Tb927.1.4180 leucine-rich repeat protein (LRRP), putative, Trypanosoma brucei

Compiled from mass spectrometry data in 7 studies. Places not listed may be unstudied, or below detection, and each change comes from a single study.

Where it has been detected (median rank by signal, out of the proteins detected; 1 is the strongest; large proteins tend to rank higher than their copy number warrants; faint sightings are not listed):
bloodstream-form parasites (Trypanosoma brucei brucei with Mus musculus)  #1100 of 5300 (1 study)
cultured cells  #1500 of 3600 (4 studies, 1300 to 2600)
bloodstream form  #2100 of 3900 (1 study)

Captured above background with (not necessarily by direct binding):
Alba4::APEX2 pull-down in TbDYRK knockout vs parental line without tag, late infection [streptavidin pull-downs after APEX2 proximity labelling in Trypanosoma brucei bloodstream forms purified from infected mice]: 2.5× (n=3)